**ZMO0505 – Uncharacterized RNA pseudouridine synthase ZMO0505, Zymomonas mobilis**

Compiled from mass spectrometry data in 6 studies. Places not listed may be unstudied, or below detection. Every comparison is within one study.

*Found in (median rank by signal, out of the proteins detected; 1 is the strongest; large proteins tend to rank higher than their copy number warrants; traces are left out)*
- cultured cells  #920 of 1500 (6 studies, 670 to 1100)

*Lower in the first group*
- cell pellets of Zymomonas mobilis ZM4 expressing Caulobacter crescentus glycosyl hydrolase GH3; cellobiose-adapted growth vs glucose growth: 2.7× (n=3)
- Zymomonas mobilis ZM4 cultures grown anaerobically; 0.8 M ethanol vs untreated minimal medium: 1.7× (n=3)